## ZMO0508 GCN5-related N-acetyltransferase, Zymomonas mobilis

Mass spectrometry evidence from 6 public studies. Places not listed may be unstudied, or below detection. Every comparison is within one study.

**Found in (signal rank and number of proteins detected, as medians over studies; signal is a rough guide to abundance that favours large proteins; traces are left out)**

cultured cells: rank 840 of 1500 (4 studies, 780 to 960)

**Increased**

100% hydrolysate vs minimal medium [Zymomonas mobilis ZM4 cultures grown anaerobically]: 1.7-fold (n=3)

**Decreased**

oxygen exposure for 15 min vs anaerobic time zero [Zymomonas mobilis ZM4 cultures in minimal glucose medium]: 1.6-fold (n=3)
oxygen exposure for 30 min vs anaerobic time zero [Zymomonas mobilis ZM4 cultures in minimal glucose medium]: 1.6-fold (n=3)
oxygen exposure for 120 min vs anaerobic time zero [Zymomonas mobilis ZM4 cultures in minimal glucose medium]: 2.6-fold (n=3)
lignocellulose-derived inhibitors vs none, late-glucose phase [xylose-utilizing Zymomonas mobilis 2032 cells fermenting synthetic hydrolysate]: 1.8-fold (n=3)
cellobiose-adapted growth vs glucose growth [cell pellets of Zymomonas mobilis ZM4 expressing Caulobacter crescentus glycosyl hydrolase GH3]: 2.6-fold (n=3)
aerobic vs anaerobic growth, rich medium, growth phase [Zymomonas mobilis ZM4 cells grown in rich medium with glucose]: 5.1-fold (n=3)
aerobic vs anaerobic growth, rich medium, stationary phase [Zymomonas mobilis ZM4 cells grown in rich medium with glucose]: 11-fold (n=3)
15 mM NH4Cl added for 60 min vs N2-fixing control without ammonium [anaerobic minimal-medium cultures of Zymomonas mobilis ZM4 grown on glucose]: 2.5-fold (n=2)
ammonium-limited shift to N2 fixation (1 h) vs ammonium-replete control at 1 h [anaerobic minimal-medium cultures of Zymomonas mobilis ZM4 grown on glucose]: 3.6-fold (n=2)
ammonium-limited shift to N2 fixation (2 h) vs ammonium-replete control at 2 h [anaerobic minimal-medium cultures of Zymomonas mobilis ZM4 grown on glucose]: 5.3-fold (n=2)
6 h vs first sample during ammonium-limited shift to N2 fixation [anaerobic minimal-medium cultures of Zymomonas mobilis ZM4 grown on glucose]: 2.1-fold (n=3)
25% hydrolysate vs minimal medium [Zymomonas mobilis ZM4 cultures grown anaerobically]: 2-fold (n=3)
0.6 M ethanol vs untreated minimal medium [Zymomonas mobilis ZM4 cultures grown anaerobically]: 1.7-fold (n=3)
0.8 M ethanol vs untreated minimal medium [Zymomonas mobilis ZM4 cultures grown anaerobically]: 2-fold (n=3)
0.1 M isobutanol vs untreated minimal medium [Zymomonas mobilis ZM4 cultures grown anaerobically]: 1.5-fold (n=4)
0.15 M isobutanol vs untreated minimal medium [Zymomonas mobilis ZM4 cultures grown anaerobically]: 1.7-fold (n=4)